Title: Drosophila melanogaster Tl – Protein toll [P08953]

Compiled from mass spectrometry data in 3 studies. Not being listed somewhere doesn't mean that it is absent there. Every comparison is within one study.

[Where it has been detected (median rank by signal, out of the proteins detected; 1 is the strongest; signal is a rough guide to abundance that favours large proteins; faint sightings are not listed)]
* head [#3300 of 5300 (1 study)]

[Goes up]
* POLγ exonuclease-deficient mtDNA mutator vs tamas wild-type control — fat body of third instar Drosophila melanogaster larvae — 2.1-fold (n=4)
* POLγ exonuclease-deficient mtDNA mutator vs tamas wild-type control — whole third instar Drosophila melanogaster larvae — 2.3-fold (n=4)

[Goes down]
* Fl(2)d knockdown vs lacZ control knockdown — Drosophila S2R+ cells — 1.8-fold (n=4)